# Rcn1 (Reticulocalbin-1), Mesocricetus auratus

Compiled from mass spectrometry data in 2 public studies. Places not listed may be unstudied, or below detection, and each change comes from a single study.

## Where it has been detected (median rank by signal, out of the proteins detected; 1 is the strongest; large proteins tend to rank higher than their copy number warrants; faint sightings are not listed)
BHK-21 cells [rank 120 of 7000 (1 study)]
inferior colliculus [rank 2000 of 5000 (1 study)]

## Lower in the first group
4 °C cold exposure vs 37 °C — hamster BHK-21 fibroblast cells — 1.4× (n=4)